JNK-interacting protein 3 (syd) in Drosophila melanogaster

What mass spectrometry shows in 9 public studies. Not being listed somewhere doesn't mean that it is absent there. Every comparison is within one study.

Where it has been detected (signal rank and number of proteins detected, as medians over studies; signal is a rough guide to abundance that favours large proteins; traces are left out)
- prepupa  #1000 of 6900 (1 study)
- larva  #960 of 5000 (1 study)
- head  #1800 of 5300 (3 studies, 1700 to 2400)
- S2R+ cells  #2000 of 4200 (1 study)
- testis  #3600 of 5700 (1 study)

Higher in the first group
- indirect flight muscles of adult Drosophila melanogaster; salm knockdown vs wild type: 1.7× (n=2)

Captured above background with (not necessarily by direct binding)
- immunoprecipitates from synaptosome preparations of adult Drosophila melanogaster heads; anti-BRP immunoprecipitation vs IgG control: 8.5× (n=4)
- streptavidin pull-downs of biotinylated proteins from flies with pan-neuronal expression of TurboID-Rab2; active TurboID-Rab2 Q65L vs inactive TurboID-Rab2 S20N: 350× (n=4)